# Zpbp2 – Zona pellucida-binding protein 2, Mus musculus

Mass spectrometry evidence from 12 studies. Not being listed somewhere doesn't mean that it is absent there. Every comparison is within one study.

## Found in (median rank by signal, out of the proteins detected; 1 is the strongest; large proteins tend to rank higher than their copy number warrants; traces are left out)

sperm; rank 150 of 4200 (3 studies, 130 to 400)
round spermatids; rank 1800 of 6100 (2 studies, 1200 to 2400)
testis; rank 2200 of 5200 (5 studies, 760 to 2900)

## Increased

round spermatids vs late diplotene spermatocytes — sorted male germ cells from mouse testis — 2x (n=3)
early diplotene vs late pachytene spermatocytes — sorted male germ cells from mouse testis — 3x (n=3)

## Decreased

Tmem232 knockout vs wild type — sperm from the cauda epididymis of 8-week-old male mice — 2.7x (n=3)
Mov10l1 conditional knockout vs littermate control — testes of adult mice — 21x (n=5)
NHWD870 (4 mg/kg, 3 weeks) vs untreated — testis of six-week-old male C57 mice — 1.6x (n=3)